FMP41 (Oxaloacetate tautomerase FMP41, mitochondrial) in Saccharomyces cerevisiae [P53889]

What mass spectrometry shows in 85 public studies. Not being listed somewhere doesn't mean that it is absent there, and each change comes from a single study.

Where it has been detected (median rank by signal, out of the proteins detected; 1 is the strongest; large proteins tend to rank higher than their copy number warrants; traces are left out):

  cultured cells — #1100 of 3200 (74 studies, middle half 900 to 1400)
  meiotic cells — #1000 of 2600 (1 study)
  colonies — #1300 of 2500 (1 study)

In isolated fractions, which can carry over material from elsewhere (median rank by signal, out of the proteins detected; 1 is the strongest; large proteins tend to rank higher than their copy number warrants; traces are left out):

  cultured cells, mitochondria — #350 of 2600 (7 studies, 140 to 880)
  cultured cells, 3,000 g pellet — #530 of 3900 (1 study)
  cultured cells, 1,000 g pellet — #590 of 3900 (1 study)
  cultured cells, carbonate-washed membranes — #720 of 2900 (1 study)
  cultured cells, crude membranes — #870 of 3500 (1 study)
  cultured cells, nucleus — #880 of 3300 (1 study)

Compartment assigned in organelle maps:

  mitochondrion — yeast cells

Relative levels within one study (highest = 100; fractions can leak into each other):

  fractions of cultured cells: carbonate-washed membranes 100, crude membranes 76, ER membranes, Rtn1 immunoisolation 56, whole 55
  fractions of cultured cells: 3,000 g pellet 100, 1,000 g pellet 82, 6,000 g pellet 25

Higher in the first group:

  BY4741 yeast cells; NatB catalytic subunit (naa20) knockout vs wild type, both in synthetic complete medium at 30 °C: 1.5× (n=4)
  chromatin fraction of alpha-factor G1-arrested Saccharomyces cerevisiae cells; Zeocin vs untreated, in wild-type cells: 1.6× (n=3)
  clarified lysate of Saccharomyces cerevisiae BY4742 cells from log-phase culture; desiccated and rehydrated soluble fraction vs total lysate: 1.5× (n=3)
  Saccharomyces cerevisiae cells; ethanol vs glucose as carbon source, wild type: 1.5× (n=4)

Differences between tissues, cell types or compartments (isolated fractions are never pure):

  Saccharomyces cerevisiae cells expressing Rtn1 bait grown in SCD complete medium; Rtn1-isolated ER membranes vs whole cell lysate: 1.6× higher (n=3)